## csdA, Cysteine desulfurase CsdA, Escherichia coli

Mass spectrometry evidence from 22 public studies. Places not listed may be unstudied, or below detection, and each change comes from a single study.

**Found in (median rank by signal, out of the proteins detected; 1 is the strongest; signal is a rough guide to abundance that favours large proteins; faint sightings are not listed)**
cultured cells (Escherichia coli with Escherichia virus T7)  no. 1200 of 2700 (1 study)
cultured cells  no. 1200 of 2300 (16 studies, middle half 1100 to 1500)
biofilm  no. 1500 of 2500 (1 study)

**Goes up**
90 min outgrowth vs stationary phase (0 min) [Escherichia coli K-12 cells growing in LB]: 5.8× (n=2)
nitroxoline-resistant mutant M7 vs wild type [Escherichia coli ATCC 25922 grown to early stationary phase in Mueller-Hinton broth]: 2× (n=4)
nitroxoline-resistant mutant M10 vs wild type [Escherichia coli ATCC 25922 grown to early stationary phase in Mueller-Hinton broth]: 3.5× (n=4)

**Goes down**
20S particles vs 30S particles, both in rneΔMTS strain [20S particles from sucrose gradients of Escherichia coli K-12 cells vs 30S ribosomal particles from sucrose gradients of Escherichia coli K-12 cells]: 5.1× (n=3)
hfq deletion vs wild type [Escherichia coli K-12 MG1655 cells grown in Gutnick minimal medium and nitrogen-starved for 24 h]: 1.4× (n=3)
corramycin (0.125x MIC) vs DMSO [Escherichia coli ATCC 25922 cells grown in LB to early stationary phase]: 2.7× (n=4)